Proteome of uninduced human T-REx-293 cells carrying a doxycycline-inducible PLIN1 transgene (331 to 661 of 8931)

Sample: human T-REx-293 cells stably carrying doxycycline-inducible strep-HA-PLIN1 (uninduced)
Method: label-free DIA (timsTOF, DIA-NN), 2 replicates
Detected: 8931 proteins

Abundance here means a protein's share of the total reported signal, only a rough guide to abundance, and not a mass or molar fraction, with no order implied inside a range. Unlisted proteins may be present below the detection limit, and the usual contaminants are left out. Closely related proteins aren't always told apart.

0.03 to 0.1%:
AARS2 – Alanine--tRNA ligase, mitochondrial [Q5JTZ9]
ABCF2 – ATP-binding cassette sub-family F member 2 [Q9UG63]
ACIN1 – Apoptotic chromatin condensation inducer in the nucleus [Q9UKV3]
ACLY – ATP-citrate synthase [P53396]
ACOT7 – Cytosolic acyl coenzyme A thioester hydrolase [O00154]
ACSS1 – Acetyl-coenzyme A synthetase 2-like, mitochondrial [Q9NUB1]
ACTBL2 – Beta-actin-like protein 2 [Q562R1]
AHSA1 – Activator of 90 kDa heat shock protein ATPase homolog 1 [O95433]
AIFM1 – Apoptosis-inducing factor 1, mitochondrial [O95831]
AK2 – Adenylate kinase 2, mitochondrial [P54819]
AKR1A1 – Aldo-keto reductase family 1 member A1 [P14550]
ANP32B – Acidic leucine-rich nuclear phosphoprotein 32 family member B [Q92688]
APEX1 – DNA repair nuclease/redox regulator APEX1 [P27695]
API5 – Apoptosis inhibitor 5 [Q9BZZ5]
ARPC4 – Actin-related protein 2/3 complex subunit 4 [P59998]
ASNS – Asparagine synthetase [glutamine-hydrolyzing] [P08243]
ATAD3B/ATAD3A – ATPase family AAA domain-containing protein 3B [Q5T9A4]
ATIC – Bifunctional purine biosynthesis protein ATIC [P31939]
ATP1A1 – Sodium/potassium-transporting ATPase subunit alpha-1 [P05023]
ATP1B3 – Sodium/potassium-transporting ATPase subunit beta-3 [P54709]
ATP5F1D – ATP synthase F(1) complex subunit delta, mitochondrial [P30049]
ATP5ME – ATP synthase F(0) complex subunit e, mitochondrial [P56385]
ATP5MG – ATP synthase F(0) complex subunit g, mitochondrial [O75964]
ATP5MK – ATP synthase F(0) complex subunit k, mitochondrial [Q96IX5]
ATP5PD – ATP synthase peripheral stalk subunit d, mitochondrial [O75947]
ATP5PO – ATP synthase peripheral stalk subunit OSCP, mitochondrial [P48047]
BAG2 – BAG family molecular chaperone regulator 2 [O95816]
BCAP31 – B-cell receptor-associated protein 31 [P51572]
BCLAF1 – Bcl-2-associated transcription factor 1 [Q9NYF8]
BLMH – Bleomycin hydrolase [Q13867]
BRIX1 – Ribosome biogenesis protein BRX1 homolog [Q8TDN6]
BUB3 – Mitotic checkpoint protein BUB3 [O43684]
CACYBP – Calcyclin-binding protein [Q9HB71]
CAD – Multifunctional protein CAD [P27708]
CALM1/CALM2/CALM3 – Calmodulin-1 [P0DP23]
CALU – Calumenin [O43852]
CAND1 – Cullin-associated NEDD8-dissociated protein 1 [Q86VP6]
CAP1 – Adenylyl cyclase-associated protein 1 [Q01518]
CAPRIN1 – Caprin-1 [Q14444]
CAPZA1 – F-actin-capping protein subunit alpha-1 [P52907]
CAPZB – F-actin-capping protein subunit beta [P47756]
CBX3 – Chromobox protein homolog 3 [Q13185]
CC2D1A – Coiled-coil and C2 domain-containing protein 1A [Q6P1N0]
CDC37 – Hsp90 co-chaperone Cdc37 [Q16543]
CHTOP – Chromatin target of PRMT1 protein [Q9Y3Y2]
CKMT1A – Creatine kinase U-type, mitochondrial [P12532]
CLTCL1/CLTC – Clathrin heavy chain 2 [P53675]
CNPY2 – Protein canopy homolog 2 [Q9Y2B0]
COA6 – Cytochrome c oxidase assembly factor 6 homolog [Q5JTJ3]
COPA – Coatomer subunit alpha [P53621]
CORO1C – Coronin-1C [Q9ULV4]
CSE1L – Exportin-2 [P55060]
CSNK2A1 – Casein kinase II subunit alpha [P68400]
CTPS1 – CTP synthase 1 [P17812]
DARS1 – Aspartate--tRNA ligase, cytoplasmic [P14868]
DARS2 – Aspartate--tRNA ligase, mitochondrial [Q6PI48]
DAZAP1 – DAZ-associated protein 1 [Q96EP5]
DCXR – L-xylulose reductase [Q7Z4W1]
DDB1 – DNA damage-binding protein 1 [Q16531]
DDOST – Dolichyl-diphosphooligosaccharide--protein glycosyltransferase 48 kDa subunit [P39656]
DDT – D-dopachrome decarboxylase [P30046]
DDX1 – ATP-dependent RNA helicase DDX1 [Q92499]
DDX39B – Spliceosome RNA helicase DDX39B [Q13838]
DDX6 – Probable ATP-dependent RNA helicase DDX6 [P26196]
DEK – Protein DEK [P35659]
DHX15 – ATP-dependent RNA helicase DHX15 [O43143]
DLD – Dihydrolipoyl dehydrogenase, mitochondrial [P09622]
DNAJA1 – DnaJ homolog subfamily A member 1 [P31689]
DYNC1H1 – Cytoplasmic dynein 1 heavy chain 1 [Q14204]
DYNC2H1 – Cytoplasmic dynein 2 heavy chain 1 [Q8NCM8]
DYNLL1/DYNLL2 – Dynein light chain 1, cytoplasmic [P63167]
EBP – 3-beta-hydroxysteroid-Delta(8),Delta(7)-isomerase [Q15125]
ECH1 – Delta(3,5)-Delta(2,4)-dienoyl-CoA isomerase, mitochondrial [Q13011]
EEF1D – Elongation factor 1-delta [P29692]
EEF1E1 – Eukaryotic translation elongation factor 1 epsilon-1 [O43324]
EFTUD2 – 116 kDa U5 small nuclear ribonucleoprotein component [Q15029]
EIF2S1 – Eukaryotic translation initiation factor 2 subunit 1 [P05198]
EIF2S2 – Eukaryotic translation initiation factor 2 subunit 2 [P20042]
EIF3A – Eukaryotic translation initiation factor 3 subunit A [Q14152]
EIF3B – Eukaryotic translation initiation factor 3 subunit B [P55884]
EIF3D – Eukaryotic translation initiation factor 3 subunit D [O15371]
EIF3E – Eukaryotic translation initiation factor 3 subunit E [P60228]
EIF3F – Eukaryotic translation initiation factor 3 subunit F [O00303]
EIF3G – Eukaryotic translation initiation factor 3 subunit G [O75821]
EIF3H – Eukaryotic translation initiation factor 3 subunit H [O15372]
EIF3L – Eukaryotic translation initiation factor 3 subunit L [Q9Y262]
EIF4A3 – Eukaryotic initiation factor 4A-III [P38919]
EIF4G1 – Eukaryotic translation initiation factor 4 gamma 1 [Q04637]
EIF4H – Eukaryotic translation initiation factor 4H [Q15056]
EIF5A – Eukaryotic translation initiation factor 5A-1 [P63241]
EIF6 – Eukaryotic translation initiation factor 6 [P56537]
ELOC – Elongin-C [Q15369]
EMD – Emerin [P50402]
EMG1 – Ribosomal RNA small subunit methyltransferase NEP1 [Q92979]
EPRS1 – Bifunctional glutamate/proline--tRNA ligase [P07814]
ERH – Enhancer of rudimentary homolog [P84090]
ERP29 – Endoplasmic reticulum resident protein 29 [P30040]
ESD – S-formylglutathione hydrolase [P10768]
ETF1 – Eukaryotic peptide chain release factor subunit 1 [P62495]
ETFA – Electron transfer flavoprotein subunit alpha, mitochondrial [P13804]
ETFB – Electron transfer flavoprotein subunit beta [P38117]
EZR – Ezrin [P15311]
FARSA – Phenylalanine--tRNA ligase alpha subunit [Q9Y285]
FARSB – Phenylalanine--tRNA ligase beta subunit [Q9NSD9]
FDPS – Farnesyl pyrophosphate synthase [P14324]
FHL1 – Four and a half LIM domains protein 1 [Q13642]
FKBP1A – Peptidyl-prolyl cis-trans isomerase FKBP1A [P62942]
FKBP3 – Peptidyl-prolyl cis-trans isomerase FKBP3 [Q00688]
FLNA – Filamin-A [P21333]
FTSJ3 – pre-rRNA 2'-O-ribose RNA methyltransferase FTSJ3 [Q8IY81]
FUBP1 – Far upstream element-binding protein 1 [Q96AE4]
FUS – RNA-binding protein FUS [P35637]
GANAB – Neutral alpha-glucosidase AB [Q14697]
GART – Trifunctional purine biosynthetic protein adenosine-3 [P22102]
GATD3 – Glutamine amidotransferase-like class 1 domain-containing protein 3, mitochondrial [P0DPI2]
GLUD1 – Glutamate dehydrogenase 1, mitochondrial [P00367]
GMPS – GMP synthase [glutamine-hydrolyzing] [P49915]
GRPEL1 – GrpE protein homolog 1, mitochondrial [Q9HAV7]
H1-10 – Histone H1.10 [Q92522]
H2AZ1/H2AZ2 – Histone H2A.Z [P0C0S5]
H2BC11/H2BC17/H2BC20P/… – Histone H2B type 1-J [P06899]
HACD3 – Very-long-chain (3R)-3-hydroxyacyl-CoA dehydratase 3 [Q9P035]
HADHA – Trifunctional enzyme subunit alpha, mitochondrial [P40939]
HDGFL2 – Hepatoma-derived growth factor-related protein 2 [Q7Z4V5]
HINT3 – Adenosine 5'-monophosphoramidase HINT3 [Q9NQE9]
HM13 – Signal peptide peptidase [Q8TCT9]
HMGA1 – High mobility group protein HMG-I/HMG-Y [P17096]
HMGN1 – Non-histone chromosomal protein HMG-14 [P05114]
HNRNPH1 – Heterogeneous nuclear ribonucleoprotein H [P31943]
HPRT1 – Hypoxanthine-guanine phosphoribosyltransferase [P00492]
HSD17B10 – 3-hydroxyacyl-CoA dehydrogenase type-2 [Q99714]
HSD17B12 – Very-long-chain 3-oxoacyl-CoA reductase [Q53GQ0]
HSD17B4 – Peroxisomal multifunctional enzyme type 2 [P51659]
HSPA4 – Heat shock 70 kDa protein 4 [P34932]
HSPH1 – Heat shock protein 105 kDa [Q92598]
IARS1 – Isoleucine--tRNA ligase, cytoplasmic [P41252]
IDH3A – Isocitrate dehydrogenase [NAD] subunit alpha, mitochondrial [P50213]
IGF2BP1 – Insulin-like growth factor 2 mRNA-binding protein 1 [Q9NZI8]
IMMT – MICOS complex subunit MIC60 [Q16891]
IMPDH2 – Inosine-5'-monophosphate dehydrogenase 2 [P12268]
IPO5 – Importin-5 [O00410]
KDM7A – Lysine-specific demethylase 7A [Q6ZMT4]
KPNA3 – Importin subunit alpha-4 [O00505]
KRT18 – Keratin, type I cytoskeletal 18 [P05783]
LARS1 – Leucine--tRNA ligase, cytoplasmic [Q9P2J5]
LMNA – Prelamin-A/C [P02545]
LMNB2 – Lamin-B2 [Q03252]
LRPPRC – Leucine-rich PPR motif-containing protein, mitochondrial [P42704]
LRRC47 – Leucine-rich repeat-containing protein 47 [Q8N1G4]
LSM2 – U6 snRNA-associated Sm-like protein LSm2 [Q9Y333]
LTA4H – Leukotriene A-4 hydrolase [P09960]
LUC7L3 – Luc7-like protein 3 [O95232]
MAGOH/MAGOHB – Protein mago nashi homolog [P61326]
MAPRE1 – Microtubule-associated protein RP/EB family member 1 [Q15691]
MARS1 – Methionine--tRNA ligase, cytoplasmic [P56192]
MAT2A – S-adenosylmethionine synthase isoform type-2 [P31153]
MCM3 – DNA replication licensing factor MCM3 [P25205]
MCM5 – DNA replication licensing factor MCM5 [P33992]
MCM7 – DNA replication licensing factor MCM7 [P33993]
MIF – Macrophage migration inhibitory factor [P14174]
MKI67 – Proliferation marker protein Ki-67 [P46013]
MRPS34 – Small ribosomal subunit protein mS34 [P82930]
MRTO4 – mRNA turnover protein 4 homolog [Q9UKD2]
MT-CO2 – Cytochrome c oxidase subunit 2 [P00403]
MVD – Diphosphomevalonate decarboxylase [P53602]
MYBBP1A – Myb-binding protein 1A [Q9BQG0]
MYH9 – Myosin-9 [P35579]
MYL12B/MYL12A – Myosin regulatory light chain 12B [O14950]
NDUFA13 – NADH dehydrogenase [ubiquinone] 1 alpha subcomplex subunit 13 [Q9P0J0]
NDUFA9 – NADH dehydrogenase [ubiquinone] 1 alpha subcomplex subunit 9, mitochondrial [Q16795]
NDUFS3 – NADH dehydrogenase [ubiquinone] iron-sulfur protein 3, mitochondrial [O75489]
NDUFV2 – NADH dehydrogenase [ubiquinone] flavoprotein 2, mitochondrial [P19404]
NME2 – Nucleoside diphosphate kinase B [P22392]
NOLC1 – Nucleolar and coiled-body phosphoprotein 1 [Q14978]
NOP56 – Nucleolar protein 56 [O00567]
NPEPPS – Puromycin-sensitive aminopeptidase [P55786]
NSDHL – Sterol-4-alpha-carboxylate 3-dehydrogenase, decarboxylating [Q15738]
NSUN2 – RNA cytosine C(5)-methyltransferase NSUN2 [Q08J23]
NUBP2 – Cytosolic Fe-S cluster assembly factor NUBP2 [Q9Y5Y2]
NUDT21 – Cleavage and polyadenylation specificity factor subunit 5 [O43809]
NUP93 – Nuclear pore complex protein Nup93 [Q8N1F7]
OXCT1 – Succinyl-CoA:3-ketoacid coenzyme A transferase 1, mitochondrial [P55809]
PABPC4 – Polyadenylate-binding protein 4 [Q13310]
PAFAH1B2 – Platelet-activating factor acetylhydrolase IB subunit alpha2 [P68402]
PAFAH1B3 – Platelet-activating factor acetylhydrolase IB subunit alpha1 [Q15102]
PAICS – Bifunctional phosphoribosylaminoimidazole carboxylase/phosphoribosylaminoimidazole succinocarboxamide synthetase [P22234]
PARK7 – Parkinson disease protein 7 [Q99497]
PCMT1 – Protein-L-isoaspartate(D-aspartate) O-methyltransferase [P22061]
PDHA1 – Pyruvate dehydrogenase E1 component subunit alpha, somatic form, mitochondrial [P08559]
PDIA4 – Protein disulfide-isomerase A4 [P13667]
PDLIM1 – PDZ and LIM domain protein 1 [O00151]
PFDN2 – Prefoldin subunit 2 [Q9UHV9]
PFN2 – Profilin-2 [P35080]
PGAM5 – Serine/threonine-protein phosphatase PGAM5, mitochondrial [Q96HS1]
PIN4 – Peptidyl-prolyl cis-trans isomerase NIMA-interacting 4 [Q9Y237]
PLD3 – 5'-3' exonuclease PLD3 [Q8IV08]
PLP2 – Proteolipid protein 2 [Q04941]
PLXNA3 – Plexin-A3 [P51805]
PNP – Purine nucleoside phosphorylase [P00491]
PPA2 – Inorganic pyrophosphatase 2, mitochondrial [Q9H2U2]
PPIF – Peptidyl-prolyl cis-trans isomerase F, mitochondrial [P30405]
PPP1CC/PPP1CA/PPP1CB – Serine/threonine-protein phosphatase PP1-gamma catalytic subunit [P36873]
PPP1R12C – Protein phosphatase 1 regulatory subunit 12C [Q9BZL4]
PPP2CB/PPP2CA – Serine/threonine-protein phosphatase 2A catalytic subunit beta isoform [P62714]
PPP2R1A – Serine/threonine-protein phosphatase 2A 65 kDa regulatory subunit A alpha isoform [P30153]
PPP2R2A – Serine/threonine-protein phosphatase 2A 55 kDa regulatory subunit B alpha isoform [P63151]
PRKCSH – Glucosidase 2 subunit beta [P14314]
PRMT1 – Protein arginine N-methyltransferase 1 [Q99873]
PRMT5 – Protein arginine N-methyltransferase 5 [O14744]
PRPF8 – Pre-mRNA-processing-splicing factor 8 [Q6P2Q9]
PSIP1 – PC4 and SFRS1-interacting protein [O75475]
PSMA1 – Proteasome subunit alpha type-1 [P25786]
PSMA3 – Proteasome subunit alpha type-3 [P25788]
PSMA4 – Proteasome subunit alpha type-4 [P25789]
PSMA6 – Proteasome subunit alpha type-6 [P60900]
PSMA7 – Proteasome subunit alpha type-7 [O14818]
PSMB1 – Proteasome subunit beta type-1 [P20618]
PSMB2 – Proteasome subunit beta type-2 [P49721]
PSMB3 – Proteasome subunit beta type-3 [P49720]
PSMB4 – Proteasome subunit beta type-4 [P28070]
PSMB5 – Proteasome subunit beta type-5 [P28074]
PSMB6 – Proteasome subunit beta type-6 [P28072]
PSMC4 – 26S proteasome regulatory subunit 6B [P43686]
PSMC5 – 26S proteasome regulatory subunit 8 [P62195]
PSMD11 – 26S proteasome non-ATPase regulatory subunit 11 [O00231]
PSMD3 – 26S proteasome non-ATPase regulatory subunit 3 [O43242]
PSME3 – Proteasome activator complex subunit 3 [P61289]
PTGES3 – Prostaglandin E synthase 3 [Q15185]
PUF60 – Poly(U)-binding-splicing factor PUF60 [Q9UHX1]
QARS1 – Glutamine--tRNA ligase [P47897]
RAB5C – Ras-related protein Rab-5C [P51148]
RAB7A – Ras-related protein Rab-7a [P51149]
RALY – RNA-binding protein Raly [Q9UKM9]
RANGAP1 – Ran GTPase-activating protein 1 [P46060]
RAP1B/RAP1A – Ras-related protein Rap-1b [P61224]
RARS1 – Arginine--tRNA ligase, cytoplasmic [P54136]
RBM14 – RNA-binding protein 14 [Q96PK6]
RBM3 – RNA-binding protein 3 [P98179]
RBM39 – RNA-binding protein 39 [Q14498]
RBX1 – E3 ubiquitin-protein ligase RBX1 [P62877]
RCC1 – Regulator of chromosome condensation [P18754]
RDH11 – Retinol dehydrogenase 11 [Q8TC12]
REEP5 – Receptor expression-enhancing protein 5 [Q00765]
RNPS1 – RNA-binding protein with serine-rich domain 1 [Q15287]
RPA3 – Replication protein A 14 kDa subunit [P35244]
RPL18A – Large ribosomal subunit protein eL20 [Q02543]
RPL21 – Large ribosomal subunit protein eL21 [P46778]
RPL30 – Large ribosomal subunit protein eL30 [P62888]
RPL31 – Large ribosomal subunit protein eL31 [P62899]
RPL37A – Large ribosomal subunit protein eL43 [P61513]
RPN2 – Dolichyl-diphosphooligosaccharide--protein glycosyltransferase subunit 2 [P04844]
RPS15 – Small ribosomal subunit protein uS19 [P62841]
RPS17 – Small ribosomal subunit protein eS17 [P08708]
RRM1 – Ribonucleoside-diphosphate reductase large subunit [P23921]
RSL1D1 – Ribosomal L1 domain-containing protein 1 [O76021]
RTCB – RNA-splicing ligase RtcB homolog [Q9Y3I0]
RUVBL2 – RuvB-like 2 [Q9Y230]
SARNP – SAP domain-containing ribonucleoprotein [P82979]
SCP2 – Sterol carrier protein 2 [P22307]
SDHB – Succinate dehydrogenase [ubiquinone] iron-sulfur subunit, mitochondrial [P21912]
SEC22B – Vesicle-trafficking protein SEC22b [O75396]
SERPINH1 – Serpin H1 [P50454]
SF3A1 – Splicing factor 3A subunit 1 [Q15459]
SF3A2 – Splicing factor 3A subunit 2 [Q15428]
SF3A3 – Splicing factor 3A subunit 3 [Q12874]
SF3B3 – Splicing factor 3B subunit 3 [Q15393]
SKP1 – S-phase kinase-associated protein 1 [P63208]
SLC3A2 – Amino acid transporter heavy chain SLC3A2 [P08195]
SMS – Spermine synthase [P52788]
SNRNP200 – U5 small nuclear ribonucleoprotein 200 kDa helicase [O75643]
SNRPA – U1 small nuclear ribonucleoprotein A [P09012]
SNRPA1 – U2 small nuclear ribonucleoprotein A' [P09661]
SNRPC – U1 small nuclear ribonucleoprotein C [P09234]
SOD2 – Superoxide dismutase [Mn], mitochondrial [P04179]
SPTAN1 – Spectrin alpha chain, non-erythrocytic 1 [Q13813]
SRM – Spermidine synthase [P19623]
SRP72 – Signal recognition particle subunit SRP72 [O76094]
SRPRB – Signal recognition particle receptor subunit beta [Q9Y5M8]
SRRM2 – Serine/arginine repetitive matrix protein 2 [Q9UQ35]
SRSF10 – Serine/arginine-rich splicing factor 10 [O75494]
SRSF2 – Serine/arginine-rich splicing factor 2 [Q01130]
SRSF6 – Serine/arginine-rich splicing factor 6 [Q13247]
SSR3 – Translocon-associated protein subunit gamma [Q9UNL2]
SSR4 – Translocon-associated protein subunit delta [P51571]
SSRP1 – FACT complex subunit SSRP1 [Q08945]
STMN2 – Stathmin-2 [Q93045]
STOML2 – Stomatin-like protein 2, mitochondrial [Q9UJZ1]
STRAP – Serine-threonine kinase receptor-associated protein [Q9Y3F4]
STT3A – Dolichyl-diphosphooligosaccharide--protein glycosyltransferase subunit STT3A [P46977]
STUB1 – E3 ubiquitin-protein ligase CHIP [Q9UNE7]
SUPT16H – FACT complex subunit SPT16 [Q9Y5B9]
TALDO1 – Transaldolase [P37837]
TARDBP – TAR DNA-binding protein 43 [Q13148]
TARS1 – Threonine--tRNA ligase 1, cytoplasmic [P26639]
TBCA – Tubulin-specific chaperone A [O75347]
TBCB – Tubulin-folding cofactor B [Q99426]
TCOF1 – Treacle protein [Q13428]
TECR – Very-long-chain enoyl-CoA reductase [Q9NZ01]
THRAP3 – Thyroid hormone receptor-associated protein 3 [Q9Y2W1]
TIMM13 – Mitochondrial import inner membrane translocase subunit Tim13 [Q9Y5L4]
TIMM23 – Mitochondrial import inner membrane translocase subunit Tim23 [O14925]
TIMM44 – Mitochondrial import inner membrane translocase subunit TIM44 [O43615]
TIMM50 – Mitochondrial import inner membrane translocase subunit TIM50 [Q3ZCQ8]
TMED10 – Transmembrane emp24 domain-containing protein 10 [P49755]
TMEM33 – Transmembrane protein 33 [P57088]
TMX1 – Thioredoxin-related transmembrane protein 1 [Q9H3N1]
TOMM40 – Mitochondrial import receptor subunit TOM40 homolog [O96008]
TOP1 – DNA topoisomerase 1 [P11387]
TOP2A – DNA topoisomerase 2-alpha [P11388]
TP53I11 – Tumor protein p53-inducible protein 11 [O14683]
TPM4 – Tropomyosin alpha-4 chain [P67936]
TRA2A – Transformer-2 protein homolog alpha [Q13595]
TRA2B – Transformer-2 protein homolog beta [P62995]
TRIP11 – Thyroid receptor-interacting protein 11 [Q15643]
TSFM – Elongation factor Ts, mitochondrial [P43897]
TUBA4B – Tubulin-like protein alpha-4B [Q9H853]
TUBB2A/TUBB2B – Tubulin beta-2A chain [Q13885]
TUBB4B/TUBB2A/TUBB2B – Tubulin beta-4B chain [P68371]
TXNDC5 – Thioredoxin domain-containing protein 5 [Q8NBS9]
UBE2N – Ubiquitin-conjugating enzyme E2 N [P61088]
UBE2V1/UBE2V2 – Ubiquitin-conjugating enzyme E2 variant 1 [Q13404]
UQCRC1 – Cytochrome b-c1 complex subunit 1, mitochondrial [P31930]
UQCRC2 – Cytochrome b-c1 complex subunit 2, mitochondrial [P22695]
UQCRFS1 – Cytochrome b-c1 complex subunit Rieske, mitochondrial [P47985]
VARS1 – Valine--tRNA ligase [P26640]
VCL – Vinculin [P18206]
XPO1 – Exportin-1 [O14980]
YARS1 – Tyrosine--tRNA ligase, cytoplasmic [P54577]
YWHAG – 14-3-3 protein gamma [P61981]
YWHAH – 14-3-3 protein eta [Q04917]
ZNF207 – BUB3-interacting and GLEBS motif-containing protein ZNF207 [O43670]